**Polar metabolites detected in Salmonella Typhimurium ATCC 14028 grown in LB medium**

Salmonella enterica serovar Typhimurium ATCC 14028 was grown in rich Luria-Bertani broth for about two and a half hours, into exponential growth, then harvested and washed. Polar metabolites were extracted with chloroform/methanol, chemically derivatized and measured by gas chromatography–mass spectrometry. This rich-medium culture is the reference against which virulence-inducing growth conditions are compared.

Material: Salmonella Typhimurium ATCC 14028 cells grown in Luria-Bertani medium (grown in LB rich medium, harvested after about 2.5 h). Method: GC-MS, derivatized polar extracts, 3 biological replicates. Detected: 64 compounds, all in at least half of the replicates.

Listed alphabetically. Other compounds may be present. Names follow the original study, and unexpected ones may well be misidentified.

1,3-Diaminopropane; 2,6-Diaminopimelic acid; 4-Guanidinobutyric acid; 4-Hydroxyphenyllactic acid; 6-Deoxyglucose; Adenine; Adenosine; Alanine; AMP; Aspartic acid; beta-Alanine; Citramalic acid; Citrulline; Cysteine; Cytosine; dCMP; Dihydroxyacetone phosphate; Fructose; Glucose; Glucose 6-phosphate; Glutamic acid; Glyceraldehyde; Glyceric acid.
Glycerol; Glycerol 3-phosphate; Glycine; Glycolic acid; Histidine; Homoserine; Hypoxanthine; Isoleucine; Lactic acid; Leucine; Lysine; Malic acid; Malonic acid; Methionine; Myristic acid; N-Acetylglutamic acid; Nicotinic acid; Oleic acid; Ornithine; Palmitic acid; Palmitoleic acid; Pantothenic acid; Phosphoenolpyruvic acid.
Phosphoric acid; Proline; Putrescine; Pyrophosphate; Pyruvic acid; Ribose; Serine; Spermidine; Stearic acid; Succinic acid; Threonine; Thymine; Tyramine; Tyrosine; Uracil; Urea; Valine; Xanthine.

The list spans amino acids, nucleobases and nucleosides, glycolytic intermediates such as glucose 6-phosphate, dihydroxyacetone phosphate and phosphoenolpyruvate, and the polyamines putrescine and spermidine. 2,6-Diaminopimelic acid is a bacterial cell-wall precursor and fits the organism. The fatty acids here are free fatty acids that carried over into the polar extract, not a measure of membrane lipids.